## Phosphatase and actin regulator 1 (PHACTR1) in Homo sapiens

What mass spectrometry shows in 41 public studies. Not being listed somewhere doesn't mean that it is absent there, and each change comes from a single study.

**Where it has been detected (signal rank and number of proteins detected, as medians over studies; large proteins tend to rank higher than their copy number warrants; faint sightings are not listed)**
- perirhinal cortex: no. 550 of 4900 (1 study)
- entorhinal cortex: no. 680 of 4800 (1 study)
- CA1 region of hippocampus: no. 770 of 5300 (1 study)
- prefrontal cortex: no. 1100 of 8500 (1 study)
- substantia nigra: no. 910 of 5000 (2 studies, 650 to 1200)
- premotor cortex: no. 830 of 3700 (1 study)
- cerebral cortex: no. 1000 of 4600 (4 studies, 1000 to 1100)
- temporal cortex: no. 1200 of 4800 (2 studies, 940 to 1400)
- hippocampus: no. 1100 of 4200 (3 studies, 810 to 1500)
- middle temporal gyrus: no. 1500 of 3200 (1 study)
- frontal cortex: no. 2000 of 5100 (2 studies, 1200 to 2800)
- white matter: no. 1800 of 3600 (3 studies, 1500 to 2400)
- sensorimotor cortex: no. 1700 of 3200 (1 study)
- brain: no. 2200 of 4500 (4 studies, 1400 to 4300)
- iPSC-derived cortical neurons: no. 2300 of 4600 (1 study)
- iPSC-derived neurons: no. 4200 of 7600 (2 studies, 3900 to 4600)
- induced neurons: no. 4600 of 8700 (2 studies, 4000 to 5200)
- hippocampal graft (Homo sapiens with Mus musculus): no. 4300 of 7600 (1 study)
- T47D cells: no. 4200 of 6900 (1 study)
- iPSC-derived dopaminergic neurons: no. 4900 of 8800 (1 study)
- MAST109 cells: no. 6100 of 8700 (1 study)

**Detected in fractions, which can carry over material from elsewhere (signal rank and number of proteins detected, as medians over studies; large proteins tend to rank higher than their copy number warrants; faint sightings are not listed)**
- angular gyrus, sarkosyl-insoluble fraction: no. 360 of 7500 (1 study)
- frontal cortex, sarkosyl-insoluble fraction: no. 560 of 2100 (1 study)
- brain white matter, myelin: no. 810 of 4600 (1 study)
- cerebral cortex, synaptoneurosomes: no. 1600 of 5400 (1 study)

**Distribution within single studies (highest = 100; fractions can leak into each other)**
- T47D cells 100, MDA-MB-157 cells 27, HCC1143 cells 22, HCC38 cells 22, down to CAL-51 cells 20
- P30-OHKUBO cells 100, TALL-104 cells 79, Kasumi-9 cells 73, COG-LL-402h cells 57, down to MOLT-14 cells 10

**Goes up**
- 10-week cortical organoids differentiated from human induced pluripotent stem cells vs human induced pluripotent stem cells (UCLiOO017-A-1 line) | cortical organoids (IDMA medium) vs undifferentiated iPSCs | quantified only in IDMA organoid (n=3)
- 10-week cortical organoids differentiated from human induced pluripotent stem cells vs human induced pluripotent stem cells (UCLiOO017-A-1 line) | cortical organoids (BrainPhys medium) vs undifferentiated iPSCs | quantified only in BrainPhys organoid (n=3)
- human hiPSC-derived Ngn2-induced neurons vs human hiPSCs | Ngn2-induced neurons (18 days) vs hiPSCs | 11x (n=2)
- H9 human embryonic stem cells differentiating into induced neurons by NGN2 induction | day 10 vs day 0 of neuronal differentiation | 2.5x (n=2)
- H9 human embryonic stem cells differentiating into induced neurons by NGN2 induction | day 12 vs day 0 of neuronal differentiation | 2.2x (n=2)
- human iPSC-derived cells carrying doxycycline-inducible NGN2, cultured feeder-free | day 7 of neuronal induction vs undifferentiated iPSCs | quantified only in Day 7 neurons (n=3)
- human iPSC-derived cells carrying doxycycline-inducible NGN2, cultured feeder-free | day 14 of neuronal induction vs undifferentiated iPSCs | quantified only in Day 14 neurons (n=3)
- human KOLF2.1J iPSCs differentiated into neurons in culture | day 21 of neuronal differentiation vs undifferentiated iPSCs | 5.5x (n=5)

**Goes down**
- brain tissue from human donors | c9+FTLD-TDP vs healthy control | 2.4x (n=10)
- H9 human embryonic stem cells differentiating into induced neurons by NGN2 induction | day 2 vs day 0 of neuronal differentiation | 1.7x (n=2)
- H9 human embryonic stem cells differentiating into induced neurons by NGN2 induction | day 4 vs day 0 of neuronal differentiation | 1.6x (n=2)
- human iPSC-derived (KOLF2.1J) neurons differentiated for 21 days | HSV-1 (MOI 0.1, 5 days) vs mock infection | 1.5x (n=3)
- human iPSC-derived (KOLF2.1J) neurons differentiated for 21 days | HSV-1 (MOI 1, 5 days) vs mock infection | 1.8x (n=3)
- laser-microdissected grey matter of temporal cortex from human post-mortem brain | semantic dementia vs non-demented controls | 1.8x (n=22)

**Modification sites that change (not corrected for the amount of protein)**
- S467 phosphorylation (Q9C0D0): left ventricle myocardium of adult humans | advanced heart failure vs non-failing control | 1.8x lower (n=8)